# nrk1 (Nicotinamide riboside kinase) in Schizosaccharomyces pombe [Q9C0W1]

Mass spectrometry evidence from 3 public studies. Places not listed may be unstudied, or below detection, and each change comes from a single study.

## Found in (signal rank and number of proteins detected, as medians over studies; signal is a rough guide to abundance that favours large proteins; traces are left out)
cultured cells	rank 2400 of 3600 (1 study)

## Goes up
culture medium of Schizosaccharomyces pombe cells grown in defined synthetic medium for 12 h; phosphate starvation for 12 h vs phosphate-replete medium: 2.6-fold (n=3)

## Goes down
Schizosaccharomyces pombe whole-cell lysates; phosphate-free medium for 12 h vs before starvation: 1.3-fold
Schizosaccharomyces pombe whole-cell lysates; phosphate-free medium for 24 h vs before starvation: 1.4-fold